# Mus musculus Pvalb – Parvalbumin alpha

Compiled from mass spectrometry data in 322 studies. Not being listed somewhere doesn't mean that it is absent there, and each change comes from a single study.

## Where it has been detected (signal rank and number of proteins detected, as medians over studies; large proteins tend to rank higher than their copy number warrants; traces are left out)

- rectus femoris muscle | rank 5 of 2700 (1 study)
- extensor digitorum longus muscle | rank 7 of 3400 (2 studies, 5 to 9)
- triceps brachii muscle | rank 6 of 2000 (1 study)
- tibialis anterior muscle | rank 12 of 1900 (4 studies, 2 to 14)
- skeletal muscle | rank 16 of 3000 (18 studies, middle half 6 to 26)
- muscle | rank 19 of 3500 (3 studies, 10 to 71)
- gastrocnemius muscle | rank 18 of 2300 (8 studies, middle half 5 to 20)
- quadriceps muscle | rank 24 of 3100 (3 studies, 3 to 40)
- flexor digitorum brevis muscle | rank 20 of 1700 (1 study)
- diaphragm | rank 76 of 6100 (1 study)
- pelvis | rank 110 of 6100 (1 study)
- cerebellum | rank 120 of 3400 (13 studies, middle half 55 to 380)
- neuroblastoma tumor | rank 200 of 8200 (2 studies, 170 to 230)
- brain interstitial fluid | rank 69 of 510 (1 study)
- dorsal root ganglion | rank 300 of 7900 (3 studies, 100 to 2100)
- skeletal muscle endothelial cells | rank 100 of 810 (1 study)
- soleus muscle | rank 240 of 4200 (7 studies, 17 to 480)
- sciatic nerve | rank 260 of 4500 (5 studies, 67 to 2000)
- forearm bone | rank 320 of 6400 (1 study)
- skin | rank 260 of 2600 (3 studies, 58 to 370)
- urine | rank 190 of 1300 (2 studies, 86 to 290)
- spinal cord | rank 310 of 3400 (4 studies, 74 to 1200)
- thalamus | rank 400 of 5200 (2 studies, 350 to 450)
- mammary xenograft tumor (Homo sapiens with Mus musculus) | rank 530 of 8100 (1 study)
- somatosensory cortex | rank 93 of 250 (1 study)
- peripheral nerve | rank 320 of 2900 (1 study)
- cerebrospinal fluid | rank 160 of 710 (7 studies, 39 to 510)
- motor cortex | rank 290 of 2100 (1 study)
- Purkinje cells | rank 330 of 2600 (1 study)
- synovial fluid | rank 300 of 2000 (1 study)
- muscle-tendon junction | rank 400 of 3400 (1 study)
- brown adipose tissue | rank 440 of 3800 (12 studies, middle half 160 to 760)
- hippocampal CA pyramidal cell layer | rank 450 of 3800 (1 study)
- blood plasma | rank 210 of 760 (9 studies, middle half 130 to 310)
- femur | rank 470 of 3700 (2 studies, 410 to 530)
- tendon | rank 470 of 3600 (1 study)
- blood serum | rank 210 of 680 (2 studies, 200 to 210)
- neural retina | rank 590 of 5300 (1 study)
- brain | rank 600 of 5100 (35 studies, middle half 250 to 1300)
- epididymal white adipose tissue | rank 590 of 4800 (5 studies, 210 to 2400)
- aorta | rank 490 of 2800 (4 studies, 93 to 1700)
- astrocytes | rank 810 of 6800 (2 studies, 650 to 960)
- bone marrow | rank 510 of 2600 (3 studies, 150 to 1400)
- prostate | rank 550 of 3100 (2 studies, 100 to 990)
- cortex | rank 660 of 4200 (3 studies, 210 to 1100)
- skeletal muscle fibers | rank 440 of 1700 (2 studies, 270 to 600)
- bronchoalveolar lavage fluid | rank 440 of 1500 (2 studies, 70 to 810)
- carotid artery | rank 200 of 300 (1 study)
- bone marrow inflammatory monocytes | rank 970 of 6700 (1 study)
- hypothalamus | rank 990 of 6300 (7 studies, 210 to 3600)
- ventral mesencephalon | rank 480 of 1500 (1 study)
- subcutaneous white adipose tissue | rank 1100 of 6900 (2 studies, 190 to 1900)
- forebrain | rank 940 of 4700 (2 studies, 910 to 970)
- periodontal ligament | rank 320 of 500 (1 study)
- adipose tissue | rank 1200 of 6500 (1 study)
- muscle satellite cells | rank 770 of 2700 (1 study)
- cerebral cortex | rank 1100 of 5600 (12 studies, middle half 730 to 1400)
- medial forebrain bundle | rank 590 of 1500 (1 study)
- cornea (Mus musculus with Homo sapiens) | rank 450 of 830 (1 study)
- corpus callosum | rank 1100 of 5100 (2 studies, 840 to 1400)
- brainstem | rank 1100 of 5000 (2 studies, 63 to 2200)
- nucleus accumbens | rank 940 of 3400 (2 studies, 930 to 960)
- thoracic aorta | rank 1500 of 7900 (1 study)
- dentate gyrus granule cell layer | rank 1000 of 3700 (1 study)
- hippocampus | rank 1300 of 4500 (29 studies, middle half 700 to 1700)
- striatum | rank 1500 of 5400 (8 studies, middle half 1100 to 1800)
- ear dermis | rank 940 of 2000 (1 study)
- kidney | rank 1500 of 5200 (11 studies, middle half 1200 to 1900)
- right atrium | rank 1600 of 5500 (1 study)
- midbrain | rank 1600 of 5100 (1 study)
- circle of Willis | rank 1400 of 4000 (1 study)
- right ventricle | rank 1600 of 4900 (1 study)
- submandibular gland | rank 1400 of 3600 (1 study)
- mesangial cells | rank 1400 of 3500 (1 study)
- intestine | rank 1700 of 4500 (1 study)
- ventral tegmental area | rank 1500 of 3200 (1 study)
- glomerular endothelial cells | rank 1700 of 4000 (1 study)
- podocytes | rank 1700 of 3500 (1 study)
- kidney tubules | rank 2200 of 6100 (2 studies, 1300 to 3200)
- glomerulus | rank 2100 of 5100 (4 studies, 660 to 2500)
- heart | rank 2000 of 4400 (7 studies, 79 to 4300)
- back skin dermis | rank 1300 of 1900 (1 study)
- bone marrow monocytes | rank 1900 of 4100 (1 study)
- liver | rank 2300 of 5600 (19 studies, middle half 1400 to 3700)
- dentate gyrus | rank 1900 of 3800 (2 studies, 1500 to 2300)
- retina | rank 2100 of 4500 (6 studies, 490 to 4200)
- forepaw | rank 1900 of 3500 (1 study)
- prefrontal cortex | rank 2600 of 6200 (3 studies, 1900 to 2700)
- brain endothelial cells | rank 2600 of 5500 (3 studies, 2200 to 3200)
- testis | rank 3200 of 8300 (2 studies, 3000 to 3300)
- subcutaneous adipose tissue | rank 2800 of 6200 (2 studies, 580 to 5100)
- visceral adipose tissue | rank 2900 of 6400 (2 studies, 2300 to 3500)
- cultured hippocampal neurons | rank 2400 of 4400 (1 study)
- lung | rank 2600 of 5000 (7 studies, 990 to 5800)
- back skin | rank 2400 of 3600 (1 study)
- cortico-hippocampal neurons | rank 2500 of 3800 (1 study)
- preMegE bone marrow progenitors | rank 2800 of 4200 (1 study)
- left atrium | rank 3200 of 5500 (1 study)
- glomeruli | rank 4200 of 9700 (1 study)
- spleen | rank 3900 of 8100 (3 studies, 1600 to 4600)
- kidney glomerulus | rank 4200 of 8800 (1 study)
- microglia | rank 3600 of 6300 (3 studies, 2900 to 5100)
- tenocytes | rank 3900 of 6200 (1 study)
- lung tumor | rank 3900 of 5500 (1 study)
- hippocampal graft (Homo sapiens with Mus musculus) | rank 5100 of 7600 (1 study)

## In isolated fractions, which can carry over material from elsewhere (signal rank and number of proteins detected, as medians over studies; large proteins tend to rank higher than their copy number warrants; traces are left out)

- skeletal muscle, cytosol | rank 5 of 1500 (1 study)
- triceps brachii muscle, soluble fraction | rank 6 of 720 (1 study)
- skeletal muscle, soluble fraction | rank 13 of 3100 (1 study)
- gastrocnemius muscle, soluble fraction | rank 22 of 4300 (1 study)
- skeletal muscle, myofibrillar fraction | rank 25 of 1100 (1 study)
- triceps brachii muscle, myofibrillar fraction | rank 31 of 460 (1 study)
- skeletal muscle, insoluble fraction | rank 83 of 1800 (1 study)
- skeletal muscle, mitochondria | rank 87 of 1000 (1 study)
- blood serum, VLDL | rank 110 of 960 (1 study)
- cerebellum, synaptic membranes | rank 200 of 3000 (1 study)
- sciatic nerve, myelin | rank 160 of 1000 (1 study)
- inferior colliculus, synaptosome-enriched P2 fraction | rank 410 of 4700 (1 study)
- brain, extracellular vesicles | rank 260 of 1200 (1 study)
- brain, membranes | rank 390 of 2300 (2 studies, 88 to 700)
- brain and spinal cord, myelin | rank 560 of 4400 (1 study)
- skeletal muscle, integral membranes | rank 310 of 1100 (1 study)
- brain, synaptic vesicles | rank 540 of 3100 (1 study)
- spinal cord, insoluble fraction | rank 660 of 3800 (1 study)
- brain, mitochondria | rank 580 of 2700 (2 studies, 560 to 590)
- striatum, synaptic membranes | rank 580 of 2400 (1 study)
- brain, nucleus | rank 860 of 3100 (1 study)
- cerebral cortex, cytosol | rank 1600 of 8200 (1 study)
- striatum, synaptosomes | rank 1600 of 7800 (1 study)
- hippocampus, synaptosomes | rank 1400 of 5000 (1 study)
- cerebral cortex, synaptoneurosomes | rank 2000 of 8600 (1 study)
- hippocampus, cytosol | rank 1900 of 7800 (1 study)
- bone marrow, cytoplasm | rank 1900 of 7300 (1 study)

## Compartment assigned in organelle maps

- cytoplasm | liver

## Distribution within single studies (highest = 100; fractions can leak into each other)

- right atrium 100, left atrium 19, right ventricle 10, left ventricle 7
- skeletal muscle 100, cerebellum 8, liver 6, lung 5, down to spleen 5
- brain 100, kidney 16, liver 9
- skeletal muscle 100, tendon 42, muscle-tendon junction 34
- cerebellum 100, cerebral cortex 4, hippocampus 4
- brain 100, kidney 18, liver 11
- skeletal muscle 100, bone marrow 6
- sciatic nerve 100, paw skin 82, dorsal root ganglion 35, dorsal spinal cord 28
- cerebellum 100, tectum 80, striatum 53, frontal cortex 38, down to olfactory bulb 14

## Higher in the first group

- 5 days after Trypanosoma brucei brucei infection vs before infection, in haptoglobin-knockout mice [blood plasma of haptoglobin-knockout mice]: quantified only in Hp-/-, infected (n=4)
- 12 days after Trypanosoma brucei brucei infection vs before infection, in control Black mice [blood plasma of C57BL/6 (Black) mice]: 14× (n=3)
- 12 days after Trypanosoma brucei brucei infection vs before infection, in haptoglobin-knockout mice [blood plasma of haptoglobin-knockout mice]: 27× (n=3)
- Lamp2a knockout vs wild type [cortex and hippocampus of mouse brain]: 1.5× (n=3)
- 4 weeks vs 1 week of age [brain of C57BL/6J mice]: 11× (n=9)
- rd10 retinal degeneration vs wild type [retinas of young adult C57BL/6J mice raised in the dark until P28 then in cyclic light]: 2.1× (n=6)

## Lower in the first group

- Fa2h knockout vs wild type, at 13 months of age [myelin purified from brains of mice]: 1.4× (n=3)
- LPS (48 h) vs unchallenged, wild type mice [bronchoalveolar lavage fluid of mice]: 4.3×
- T-cadherin siRNA vs control siRNA [C2C12 mouse myotubes]: 2.8× (n=4)
- medium from Atg7 knockout adipocytes vs medium from wild type adipocytes, both on high-fat diet [medium conditioned for 24 h by gonadal white adipose tissue adipocytes from high-fat-diet-fed mice]: 3.5× (n=4)
- 18 months vs 3 months old, wild type [hippocampus of mice]: 3.9× (n=4)
- unilateral ureteral obstruction vs sham operation [kidney of adult mice]: quantified only in Sham (n=5)
- 24 h 2D culture of primary hepatocytes vs whole liver [primary hepatocytes isolated from liver of adult male C57BL/6NTac mice and 2D-cultured vs liver of adult male C57BL/6NTac mice]: quantified only in Liver (n=8)
- voluntary wheel running vs sedentary, female mice at ZT16 [quadriceps muscle of young mice]: 1.6× (n=3)
- hypergravity (3 g) vs normal gravity (1 g) [soleus muscle of adult male C57BL/6J mice]: 2.9× (n=5)
- early pachytene vs zygotene spermatocytes [sorted male germ cells from mouse testis]: 1.9× (n=3)
- exercise training vs sedentary [triceps muscle of mice]: 1.7× (n=5)

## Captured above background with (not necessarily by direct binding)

- Biotin-pd7SK pull-down vs scrambled Biotin-scr control [streptavidin pull-downs with biotinylated RNA oligonucleotides from lysate of mouse NSC-34 cells]: quantified only in 7SK pull-down (n=3)

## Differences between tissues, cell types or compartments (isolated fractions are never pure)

- pericentric heterochromatin vs whole nuclei, brain [Mus musculus brain]: quantified only in brain nuclei (n=3)
- cerebellum vs hippocampus, males [Mus musculus synaptic membranes]: 27× higher (n=4)
- cerebellum vs frontal cortex [Mus musculus]: 2.6× higher (n=8)
- dentate gyrus granule cells vs CA pyramidal cells [Mus musculus]: 2.4× lower (n=2)
- heart vs skeletal muscle [Mus musculus]: 18× lower (n=4)
- kidney vs brain [Mus musculus]: 6.3× lower (n=2)
- kidney vs brain [Mus musculus]: 5.7× lower (n=2)
- kidney vs liver, ZT4 [Mus musculus nuclear extract]: quantified only in Kidney ZT4 (n=3)
- left atrium vs left ventricle [heart tissue of mice]: 2.7× higher (n=3)
- liver vs brain [Mus musculus]: 11× lower (n=2)
- liver vs brain [Mus musculus]: 9.1× lower (n=2)

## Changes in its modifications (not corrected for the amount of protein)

- S24 phosphorylation (P32848): compound 258 (30 min) vs vehicle (30 min) [muscle bundles of mice]: 2.3× higher (n=5)